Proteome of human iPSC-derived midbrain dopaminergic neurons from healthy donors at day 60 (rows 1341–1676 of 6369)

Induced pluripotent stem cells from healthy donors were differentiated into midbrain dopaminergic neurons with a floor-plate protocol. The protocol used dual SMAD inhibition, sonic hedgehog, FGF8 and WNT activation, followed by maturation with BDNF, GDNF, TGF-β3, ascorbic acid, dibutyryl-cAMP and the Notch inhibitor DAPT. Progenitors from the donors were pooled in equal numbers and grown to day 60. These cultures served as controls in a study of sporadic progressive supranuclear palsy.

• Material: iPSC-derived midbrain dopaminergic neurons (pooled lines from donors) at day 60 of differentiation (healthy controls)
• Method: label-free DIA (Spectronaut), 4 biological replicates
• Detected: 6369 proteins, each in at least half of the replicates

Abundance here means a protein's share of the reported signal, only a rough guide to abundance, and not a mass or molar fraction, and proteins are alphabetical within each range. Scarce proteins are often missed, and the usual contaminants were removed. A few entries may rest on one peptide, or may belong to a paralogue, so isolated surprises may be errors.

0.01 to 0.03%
• AAK1
• AASS
• ABCE1
• ACAA2
• ACOX1
• ACTR10
• ADPRS
• ADSS2
• AEBP1
• AIMP2
• AKR7A2
• ALDH1B1
• ANP32E
• AP1G1
• API5
• ARFGAP2
• ARSA
• ARSB
• ATAD1
• ATP5MJ
• ATP6V1D
• ATP6V1F
• ATP8A1
• ATP9A
• BCAT2
• BDH2
• BIN1
• BSCL2
• BUB3
• CAB39
• CAD
• CARHSP1
• CBX3
• CCDC33
• CD151
• CD200
• CDH2
• CHMP4B
• CHMP5
• CLINT1
• CLIP2
• CLN5
• CLSTN3
• CMAS
• CMYA5
• CNPY3
• CNRIP1
• COLEC12
• COPS5
• CPSF6
• CPVL
• CSDE1
• CSK
• CSNK2A1
• CSRP2
• CST3
• CSTF3
• CTNNA1
• CTPS2
• CUL4B
• DAZAP1
• DCTN4
• DCTN5
• DCXR
• DHX15
• DLGAP4
• DNAJB1
• DNAJC6
• DNM3
• DR1
• DRG2
• DTD1
• DUSP3
• EHD1
• EIF2B3
• EIF2S2
• EIF3A
• EIF3D
• EIF3E
• EIF3F
• EIF3G
• EIF3L
• EIF3M
• EIF4G2
• ENAH
• ENDOD1
• ENSA
• EPHA5
• EPM2AIP1
• EPS15L1
• ERC1
• ERI3
• ERLIN2
• ETHE1
• EXOC8
• EZR
• FABP7
• FAF2
• FAM114A1
• FAM171A2
• FAM3C
• FBXO41
• FERMT2
• FKBP8
• FN3K
• FNDC3A
• FOXRED1
• FUNDC2
• FXYD7
• GALC
• GFM1
• GGCT
• GIT1
• GMDS
• GNB4
• GPD2
• GRIPAP1
• GSPT1
• GUK1
• HEBP2
• HECW2
• HIBCH
• HID1
• HINT2
• HINT3
• HNRNPAB
• HNRNPH3
• HPCAL4
• HSPA12A
• HSPA13
• IARS2
• IDH3G
• IDUA
• IGF2BP1
• IGFBP1
• IRAK4
• IST1
• ITPA
• JPT2
• KBTBD11
• KHDRBS3
• KIF21A
• KIF5A
• KPNA3
• KYAT3
• LAMA4
• LAMB1
• LAMTOR1
• LGALSL
• LIMA1
• LIN7A
• LNPK
• LPCAT1
• LRRC40
• LSM6
• LSS
• LYPD1
• LZIC
• MAN2B2
• MAPK3
• MFF
• MGST3
• MMUT
• MPST
• MPZL1
• MSI2
• MVP
• MXRA7
• NACC1
• NAE1
• NAPG
• NASP
• NCSTN
• NDRG2
• NDUFA10
• NDUFA13
• NDUFA4
• NDUFB10
• NDUFB11
• NDUFS2
• NDUFS3
• NDUFV1
• NDUFV2
• NHERF1
• NPTN
• NQO2
• NRBP1
• NRCAM
• NSDHL
• NT5C
• NT5C2
• NUDT21
• NUF2
• OCIAD1
• P3H4
• PABPC4
• PACS1
• PAK1
• PALLD
• PANX1
• PAPSS1
• PBDC1
• PCNA
• PDHX
• PEF1
• PEG10
• PELP1
• PICALM
• PITHD1
• PITPNB
• PITPNC1
• PLA2G15
• PLOD2
• PLPBP
• PMPCB
• PMVK
• PODXL2
• PPFIA3
• PPP1CC
• PPP1R2
• PPP3CB
• PREP
• PRKACB
• PRKRA
• PRMT5
• PSMD10
• PSMD5
• PSMF1
• PTBP2
• PTK7
• PUF60
• PYCR1
• PYGM
• Q8N814 (Putative uncharacterized protein FLJ40140)
• QKI
• QPRT
• RAB21
• RAB23
• RAB4A
• RAB5A
• RAB5B
• RAB9B
• RAC3
• RAD21
• RALGAPB
• RALY
• RANBP3
• RANGAP1
• RAP1A
• RBM25
• RBMX
• RCC2
• RDX
• RER1
• RIC8A
• RNPEP
• RPL13A
• RPL36
• RPL4
• RPL5
• RPL8
• RPS23
• RPS29
• SACM1L
• SAE1
• SCAMP3
• SCAMP4
• SCFD1
• SCG5
• SDC3
• SEC11A
• SEC24C
• SEC62
• SEL1L
• SELENBP1
• SERBP1
• SERPINF1
• SF1
• SF3A1
• SF3A3
• SF3B1
• SH3BP2
• SH3GLB1
• SH3GLB2
• SLC2A1
• SLC35F6
• SLIRP
• SMAP
• SMOC1
• SNRPA
• SNRPE
• SNRPGP15/SNRPG
• SNX12
• STAT3
• STC1
• STX1A
• SYAP1
• SYT4
• THBS2
• TIMM50
• TIMM9
• TIPRL
• TM7SF2
• TM9SF4
• TMED3
• TMEM106B
• TMEM14C
• TMEM167A
• TMEM205
• TMEM258
• TMEM30A
• TMX1
• TNC
• TNPO2
• TOLLIP
• TP53BP1
• TP53I3
• TPPP
• TPPP3
• TRMT112
• TSN
• TWF2
• UBA2
• UBA3
• UBE2D3
• UBE2I
• UBE2V2
• UBE2Z
• UBQLN1
• UCHL3
• USP9Y
• UTRN
• VKORC1
• VWA5A
• WDR11
• ZC2HC1A